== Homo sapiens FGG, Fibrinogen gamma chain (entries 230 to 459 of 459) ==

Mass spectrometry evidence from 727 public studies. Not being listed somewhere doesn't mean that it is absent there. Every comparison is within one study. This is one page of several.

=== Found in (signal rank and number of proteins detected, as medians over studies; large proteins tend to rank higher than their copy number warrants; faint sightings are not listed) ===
  intermediate monocytes | no. 770 of 4100 (1 study)
  substantia nigra | no. 840 of 4800 (3 studies, 530 to 940)
  cerebellum | no. 740 of 3700 (5 studies, 300 to 1800)
  brainstem | no. 790 of 4000 (1 study)
  epiretinal membrane | no. 440 of 1200 (1 study)
  gastric tumor stroma | no. 520 of 1500 (1 study)
  urine | no. 400 of 880 (10 studies, middle half 160 to 530)
  honeycomb cyst airway | no. 800 of 3500 (1 study)
  ileal surface epithelium | no. 440 of 1100 (1 study)
  hippocampus | no. 890 of 4100 (4 studies, 550 to 1200)
  endometrium | no. 890 of 4000 (1 study)
  exocrine pancreas | no. 1200 of 6700 (1 study)
  brain parenchyma | no. 350 of 570 (1 study)
  jejunal mucosa | no. 1200 of 6400 (1 study)
  perirhinal cortex | no. 1000 of 4900 (1 study)
  HepaRG cells | no. 690 of 2100 (2 studies, 260 to 1100)
  white matter | no. 710 of 2000 (6 studies, 330 to 1100)
  peripheral blood leukemia cells | no. 1200 of 5600 (3 studies, 700 to 1300)
  cerebral cortex | no. 1200 of 5500 (5 studies, 560 to 1700)
  dentate gyrus | no. 1200 of 4900 (1 study)
  entorhinal cortex | no. 1200 of 4800 (1 study)
  AML blasts | no. 1300 of 5000 (1 study)
  peripheral blood AML blasts | no. 1400 of 5500 (1 study)
  intestine | no. 900 of 2400 (2 studies, 76 to 1700)
  left ventricle myocardium | no. 980 of 2700 (2 studies, 340 to 1600)
  spinal cord | no. 550 of 820 (1 study)
  neutrophils | no. 1200 of 3900 (2 studies, 660 to 1700)
  Merkel cell carcinoma xenograft tumor (Homo sapiens with Mus musculus) | no. 2000 of 11000 (1 study)
  frontal lobe | no. 1100 of 3000 (1 study)
  temporal cortex | no. 1400 of 4800 (2 studies, 1200 to 1500)
  cardiac organoids | no. 1200 of 3900 (1 study)
  low-density neutrophils | no. 1100 of 3100 (1 study)
  colon goblet cells | no. 1600 of 6800 (1 study)
  Huh7 cells (Homo sapiens with Severe acute respiratory syndrome coronavirus 2) | no. 1300 of 4200 (1 study)
  amygdala | no. 860 of 1700 (1 study)
  sensorimotor cortex | no. 1200 of 3200 (1 study)
  duodenum | no. 770 of 1300 (2 studies, 730 to 820)
  gastric tumor tissue immune cells | no. 890 of 1600 (1 study)
  middle temporal gyrus | no. 1300 of 3200 (1 study)
  bone marrow plasma cells | no. 1600 of 4900 (2 studies, 590 to 2700)
  small airway | no. 1200 of 2600 (1 study)
  prefrontal cortex | no. 1000 of 1600 (3 studies, 410 to 1400)
  mobilized peripheral blood CD34+ cells | no. 2500 of 8300 (1 study)
  blood neutrophils | no. 1800 of 4000 (5 studies, 77 to 3300)
  Purkinje cells | no. 1700 of 3400 (1 study)
  monocytes | no. 1900 of 3900 (1 study)
  pancreatic islets | no. 3000 of 6900 (1 study)
  hepatic stellate cells | no. 2900 of 6400 (1 study)
  CD34+ hematopoietic stem/progenitor cells | no. 3700 of 7000 (1 study)
  naive T cells | no. 3500 of 5400 (1 study)
  mesenchymal stem cells | no. 4200 of 7500 (1 study)

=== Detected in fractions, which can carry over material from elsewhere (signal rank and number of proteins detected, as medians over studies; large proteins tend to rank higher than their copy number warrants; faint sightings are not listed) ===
  leukocyte- and platelet-rich fibrin, culture medium | no. 2 of 900 (1 study)
  platelets, secretome | no. 4 of 1900 (1 study)
  brain tumor, extracellular matrix | no. 3 of 340 (1 study)
  wound fluid, peptide fraction (<30 kDa filtrate) | no. 5 of 840 (1 study)
  ascites, extracellular vesicles | no. 8 of 1600 (2 studies, 3 to 12)
  breast adipose tissue, extracellular vesicles | no. 12 of 2300 (1 study)
  blood plasma, bead-enriched proteins | no. 4 of 240 (1 study)
  atherosclerotic plaque, culture medium | no. 7 of 470 (1 study)
  blood plasma, extracellular vesicles | no. 10 of 690 (18 studies, middle half 5 to 17)
  kidney machine perfusate, depleted of abundant proteins | no. 10 of 600 (1 study)
  palmar fascia, decellularized extracellular matrix | no. 9 of 430 (1 study)
  cerebrospinal fluid, extracellular vesicles | no. 18 of 1300 (1 study)
  blood plasma, extracellular vesicles (Homo sapiens with Leishmania infantum) | no. 9 of 300 (1 study)
  breast, extracellular matrix | no. 13 of 540 (1 study)
  pericardial fluid, depleted of abundant proteins | no. 13 of 380 (1 study)
  blood plasma, extracellular vesicles (Homo sapiens with Mycobacterium tuberculosis) | no. 9 of 140 (1 study)
  ascites, soluble fraction | no. 15 of 380 (1 study)
  appendix, lysosome-enriched fraction | no. 38 of 2100 (1 study)
  placenta, extracellular matrix | no. 29 of 1100 (1 study)
  hemodialysis filter membrane eluate, eluate | no. 29 of 1000 (1 study)
  bronchoalveolar lavage fluid, depleted of abundant proteins | no. 37 of 1700 (1 study)
  lung scaffold, decellularized extracellular matrix | no. 22 of 480 (1 study)
  lung, insoluble fraction | no. 40 of 1400 (1 study)
  cerebral cortex, microvessels | no. 87 of 6100 (1 study)
  cingulate gyrus, sarkosyl-insoluble fraction | no. 41 of 1100 (1 study)
  prefrontal cortex, extracellular matrix | no. 24 of 350 (1 study)
  cerebellum, extracellular matrix | no. 26 of 390 (1 study)
  liver, mitochondria | no. 30 of 480 (1 study)
  left ventricle, extracellular matrix | no. 20 of 190 (1 study)
  HepG2 cells, culture medium | no. 50 of 1100 (1 study)
  hippocampus, extracellular matrix | no. 34 of 500 (1 study)
  saliva, extracellular vesicles | no. 46 of 900 (2 studies, 13 to 80)
  skin, cellular extract | no. 62 of 1500 (1 study)
  blood plasma, extracellular vesicles (Mus musculus with Homo sapiens with Plasmodium vivax) | no. 26 of 250 (1 study)
  platelet releasate, secreted proteins | no. 22 of 170 (1 study)
  aortic valve, core matrisome extract | no. 46 of 740 (1 study)
  skin, soluble ECM extract | no. 45 of 700 (1 study)
  ascites, depleted of abundant proteins | no. 36 of 420 (1 study)
  carotid atherosclerotic plaque, extracellular vesicles | no. 60 of 980 (2 studies, 53 to 66)
  bone marrow, extracellular vesicles | no. 59 of 950 (1 study)
  lung, soluble fraction | no. 92 of 2300 (1 study)
  brain, extracellular matrix | no. 68 of 1200 (1 study)
  wound fluid, peptides below 30 kDa | no. 21 of 110 (1 study)
  salivary pellicle, 3-min pellicle | no. 39 of 350 (1 study)
  amniotic fluid, extracellular vesicles | no. 120 of 3400 (3 studies, 60 to 980)
  blood plasma, depleted of abundant proteins | no. 50 of 540 (33 studies, middle half 24 to 78)
  blood plasma, perchloric acid-soluble fraction | no. 56 of 660 (1 study)
  spinal cord, insoluble fraction | no. 59 of 690 (1 study)
  gastric mucus, mucus | no. 73 of 970 (1 study)
  parietal cortex, extracellular matrix | no. 58 of 590 (1 study)
  blood, depleted of abundant proteins | no. 64 of 710 (1 study)
  cerebrospinal fluid, bead-enriched fraction | no. 77 of 880 (1 study)
  placenta, culture medium | no. 60 of 490 (1 study)
  lung, extracellular matrix | no. 50 of 320 (1 study)
  aorta, whole extract | no. 100 of 1200 (1 study)
  Brodmann area 39 cortex, sarkosyl-insoluble fraction | no. 100 of 1200 (1 study)
  omentum, extracellular matrix | no. 80 of 730 (1 study)
  cerebrospinal fluid, depleted of abundant proteins | no. 110 of 1500 (2 studies, 67 to 160)
  aorta, anion exchange late peak | no. 100 of 1200 (1 study)
  dermis, salt-extractable matrix | no. 78 of 640 (1 study)
  blood plasma, HDL | no. 45 of 200 (1 study)
  brain microvessels, microvessels | no. 130 of 1600 (1 study)
  liver, low-speed pellet | no. 200 of 3600 (1 study)
  frontal cortex, sarkosyl-insoluble fraction | no. 150 of 2100 (1 study)
  platelets, extracellular vesicles | no. 80 of 570 (2 studies, 18 to 140)
  aorta, heparin cation exchange peak | no. 150 of 1900 (1 study)
  synovial fluid, depleted of abundant proteins | no. 70 of 350 (1 study)
  urine, extracellular vesicles | no. 120 of 790 (5 studies, 28 to 250)
  liver, microsomes | no. 280 of 3800 (1 study)
  angular gyrus, sarkosyl-insoluble fraction | no. 430 of 7500 (1 study)
  liver, RIPA-insoluble fraction | no. 200 of 1600 (1 study)
  cerebral cortex, insoluble fraction | no. 180 of 1200 (1 study)
  frontal cortex, high-speed pellet | no. 170 of 1100 (1 study)
  endometrial tumor, extracellular vesicles | no. 160 of 900 (1 study)
  glomerulus, extracellular matrix-enriched fraction | no. 170 of 1100 (1 study)
  cerebral cortex, sarkosyl-insoluble fraction | no. 230 of 1800 (1 study)
  aortic valve, extracellular vesicles | no. 160 of 900 (1 study)
  brain, sarkosyl-insoluble fraction | no. 290 of 2500 (1 study)
  liver, RIPA-soluble fraction | no. 280 of 2200 (1 study)
  aqueous humor, depleted of abundant proteins | no. 140 of 530 (1 study)
  aorta, anion exchange early peak | no. 210 of 1200 (1 study)
  stomach, ultrafiltrate below 10 kDa | no. 250 of 1700 (1 study)
  amniotic fluid, depleted of abundant proteins (Homo sapiens with Human cytomegalovirus) | no. 190 of 960 (1 study)
  frontal cortex, aggregate-depleted supernatant | no. 260 of 1500 (1 study)
  primary hepatocytes, culture medium | no. 200 of 870 (1 study)
  lung, extracellular vesicles | no. 300 of 1800 (1 study)
  metastatic melanoma tissue, extracellular vesicles | no. 570 of 6000 (1 study)
  plasma cells, cell surface | no. 510 of 3500 (1 study)
  white matter, extracellular vesicles | no. 560 of 3500 (1 study)
  skeletal muscle, mitochondria-enriched fraction | no. 320 of 1100 (1 study)
  skin, amyloid fibril extract | no. 410 of 1900 (1 study)
  spinal cord, synaptoneurosomes | no. 740 of 5500 (1 study)
  retina, lysis buffer extract | no. 690 of 4400 (1 study)
  kidney tubulointerstitium, extracellular matrix-enriched fraction | no. 420 of 1500 (1 study)
  hippocampus, lysis buffer extract | no. 760 of 4300 (1 study)
  angular gyrus, Sarkosyl-soluble fraction | no. 1000 of 4000 (1 study)
  neuroblastoma xenograft, plasma membrane | no. 1200 of 4300 (1 study)
  retina, RIPA buffer extract | no. 1300 of 4600 (1 study)

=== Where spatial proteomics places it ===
  nucleus (UniProt gives secreted) | NCI-H2009 cells

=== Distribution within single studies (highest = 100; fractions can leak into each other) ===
  hepatocytes 100, Kupffer cells 16, hepatic stellate cells 1, liver sinusoidal endothelial cells 1
  spinal cord 100, cerebellar cortex 49, lateral ganglionic eminence 36, dorsal subventricular zone 27, down to cerebellar white matter 20
  white adipose tissue 100, stromal vascular fraction 3, adipocytes 1
  fractions of blood plasma: extracellular vesicles 100, whole 94, depleted of abundant proteins 1
  gastric tumor stroma 100, gastric tumor tissue immune cells 46, gastric tumor tissue 22
  fractions of aorta: whole extract 100, anion exchange late peak 68, anion exchange early peak 28

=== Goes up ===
  Crohn's disease affected area vs control, in ascending colon biopsies from pediatric patients: 3.1x (n=32)
  ulcerative colitis affected area vs control, in ascending colon biopsies from pediatric patients: 1.8x (n=30)
  COVID-19 pneumonia vs healthy donors, in Top14 abundant-protein-depleted blood plasma from adult humans: 20x (n=10)
  MIS-C acute stage vs febrile viral infection, in blood plasma of children: 1.8x (n=16)
  1 month after liposomal amphotericin B treatment vs active disease before treatment, in plasma-derived extracellular vesicles from patients with visceral leishmaniasis: 2.2x (n=3, technical repeats)
  third trimester vs first trimester, unassisted conception, in blood plasma of women with a live birth after infertility: 1.9x (n=4)
  severe vs mild COVID-19, in extracellular vesicles isolated from human blood plasma: 1.6x (n=8)
  myasthenia gravis vs healthy controls, in serum of human donors: 27x (n=6)
  delivery vs third trimester of pregnancy, in serum from mothers in a mother-infant cohort: 2.4x (n=22)
  first postoperative day vs before surgery, in serum of patients undergoing elective major surgery: 2.8x (n=20)
  activated TB vs controls, in serum extracellular vesicles from healthy adult volunteers in a TB risk study: 1.9x (n=16)
  tuberculosis at diagnosis vs controls, in extracellular vesicles isolated from human serum: 1.9x (n=16)
  ARDS vs healthy controls, in serum from human adults: 11x (n=5)
  ventilator-associated pneumonia vs healthy controls, in serum from human adults: 8.7x (n=4)
  subarachnoid hemorrhage vs control, in cerebrospinal fluid from human patients: 4.1x (n=4)
  colorectal cancer vs adenoma, in colorectal carcinoma tissue vs colorectal adenoma tissue: 1.8x (n=30)
  DRESS vs healthy skin, in pan-cytokeratin-positive keratinocytes laser-microdissected from FFPE skin biopsies of people: 2.9x (n=5)
  eosinophilic esophagitis vs healthy control, in esophageal epithelial biopsies from adults: 1.8x (n=10)
  neoplastic parenchyma vs histologically healthy acinar parenchyma, in microdissected parenchymal regions of pancreas from pancreatic ductal adenocarcinoma patients: 1.9x (n=9)
  aneurysm tissue without thrombus vs control aorta, in infrarenal abdominal aorta tissue from human adults: 3.3x (n=5)
  Crohn's disease vs healthy control, in intestinal biopsies (ileum or colon) from newly diagnosed, treatment-naive patients and healthy controls: 2.7x (n=67)
  pancreatic ductal adenocarcinoma vs normal, in formalin-fixed paraffin-embedded pancreas tissue from people: 2.2x (n=9)
  skin incision vs contralateral non-incised skin, in skin biopsies of human volunteers: 2.3x (n=21)
  2 days after wounding vs 1 day after wounding, in full-thickness skin biopsies from leg wounds of healthy older adults: 2x (n=14)
  7 days after wounding vs 1 day after wounding, in full-thickness skin biopsies from leg wounds of healthy older adults: 2.3x (n=14)
  semantic dementia vs non-demented controls, in laser-microdissected grey matter of temporal cortex from human post-mortem brain: 2.1x (n=22)
  CKD stage 3 vs healthy controls, in urine of adult people: 23x (n=6)
  CKD stage 5 vs healthy controls, in urine of adult people: 220x (n=6)
  CKD stage 5 vs CKD stage 1, in urine of adult people: 29x (n=9)
  Crohn's disease vs healthy controls, in urine of human adults: 1.6x (n=50)
  recipients 4 weeks after transplantation vs donors before transplantation, in urine of people in living kidney transplantation: 18x (n=23)
  reconditioning with whole blood vs decellularized, in tissue-engineered human veins: 5.7x (n=15)

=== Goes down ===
  adrenocortical tumour vs normal adrenal tissue, in adrenal gland tissue from children: 2.1x (n=32)
  MIS-C fully recovered vs MIS-C acute stage, in blood plasma of children: 1.6x (n=8)
  activated platelet-rich plasma vs platelet-poor plasma, in blood plasma fractions of elderly patients after depletion of abundant proteins: 6.7x (n=32)
  7 days storage vs immediate processing, citrate tube, in large extracellular vesicles isolated from blood plasma of healthy adults: 5.6x (n=3)
  serum vs plasma, in blood serum from human donors vs blood plasma from human donors: 340x (n=72)
  3 months postpartum vs third trimester of pregnancy, in serum from mothers in a mother-infant cohort: 3.6x (n=22)
  triple-negative breast tumor vs matched adjacent non-tumor tissue, in surgically resected breast tissue from patients with triple-negative breast cancer: 5.3x (n=9)
  ulipristal acetate (12 weeks) vs before treatment, in laser-capture microdissected lobular epithelium and peri-lobular stroma from breast tissue of premenopausal women: 2.8x (n=4)
  1% blood spike-in vs no blood, in cerebrospinal fluid from human donors: 1.6x (n=4)
  low-dose deoxynivalenol vs DMSO vehicle, in differentiated human HepaRG hepatocyte-like cells: 1.9x (n=4)
  middle-dose deoxynivalenol vs DMSO vehicle, in differentiated human HepaRG hepatocyte-like cells: 1.7x (n=4)
  serum-free substitute vs fetal bovine serum at seeding, 3 weeks culture, in 3D spheroids of primary human hepatocytes: 1.6x (n=4)
  lung adenocarcinoma vs matched adjacent normal lung, in surgically resected lung tissue from lung adenocarcinoma patients: 1.9x (n=22)
  lung tumor vs normal tumor-adjacent tissue, in lung tissue of non-small cell lung cancer patients: 2.1x (n=25)
  formalin-fixed paraffin-embedded vs fresh frozen preservation, in WHO grade I meningioma tumour tissue from patients: 2.5x (n=8)
  interleukin-6 plus diclofenac vs interleukin-6 alone (6 h), in primary human hepatocytes in culture: 1.8x (n=3)
  abrocitinib 4 weeks vs before treatment, lesional skin, in skin tape strips from adults with moderate-to-severe atopic dermatitis, abrocitinib arm: 3.5x (n=11)

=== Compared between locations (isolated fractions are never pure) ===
  primary adipocytes vs stromal vascular fraction, in Homo sapiens: 3x lower (n=7)
  anion exchange early peak vs protein extract, in guanidine-HCl extracts of thoracic aortic aneurysm tissue from patients: 3.4x lower (n=3)
  anion exchange late peak vs early peak, in guanidine-HCl extracts of thoracic aortic aneurysm tissue from patients: 2.5x higher (n=3)
  density fraction 4 (endo-lysosomal-enriched EVs) vs fraction 1 (plasma membrane-enriched EVs), in extracellular vesicles isolated by density gradient from postmortem brain tissue of individuals with Alzheimer's disease: 2.3x lower (n=8)
  density fraction 8 vs fraction 1, in extracellular vesicles isolated by density gradient from postmortem brain tissue of individuals with Alzheimer's disease: 1.8x lower (n=5)
  immune-enriched vs tumor-enriched cellular neighborhood, in archival FFPE triple-negative breast cancer tissue, laser-microdissected cellular neighborhoods: 13x higher (n=4)
  artery vs adjacent parenchyma, non-demented control, in Homo sapiens: 3.7x higher (n=4)
  isolated cerebral vessels vs bulk cortical tissue, in cortical brain tissue of healthy adult humans: 3.8x higher (n=4)
  extracellular vesicles vs input CSF, in Homo sapiens cerebrospinal fluid: 8.8x higher (n=2, technical repeats)
  cerebrospinal fluid vs blood plasma, medulloblastoma patients, in Homo sapiens extracellular vesicles: 16x lower (n=3)
  dermal interstitial fluid vs blood plasma, in Homo sapiens: 44x lower (n=5)
  tumor cell regions vs cancer-associated fibroblast regions, in Homo sapiens: 4.2x lower (n=3)
  red HAVOC partition vs bulk section, in FFPE IDH-wild-type glioblastoma tissue sections: 2.5x lower (n=3)
  yellow vs red HAVOC partition, in FFPE IDH-wild-type glioblastoma tissue sections: 3.3x higher (n=3)
  hepatic stellate cells vs hepatocytes, in Homo sapiens: 290x lower (n=3)
  liver sinusoidal endothelial cells vs hepatocytes, in Homo sapiens: 780x lower (n=3)
  islets vs exocrine tissue, non-pregnant, in Homo sapiens: 2.9x lower (n=6)
  stroma vs tumor epithelium, in Homo sapiens: 7.1x higher (n=15)
  large EVs vs small EVs, both from non-demented controls, in Homo sapiens prefrontal cortex: 3.5x lower (n=3, technical repeats)
  skull vs vertebra, in Homo sapiens: 1.7x higher (n=15)
  tumor cell compartment vs stroma compartment, primary tumor, in Homo sapiens: quantified only in Primary stroma (n=12)
  subacromial bursa vs supraspinatus tendon, in Homo sapiens: 3.8x lower (n=7)
  visceral vs subcutaneous adipose tissue, in Homo sapiens: 1.6x lower (n=32)
  whole adipose tissue vs stromal vascular fraction, in Homo sapiens: 25x higher (n=7)

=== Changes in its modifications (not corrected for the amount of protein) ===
  Y135 phosphotyrosine (P02679): CRP-XL (10 µg/ml, 5 min) vs resting, in washed blood platelets from healthy adult volunteers: 2x lower (n=5)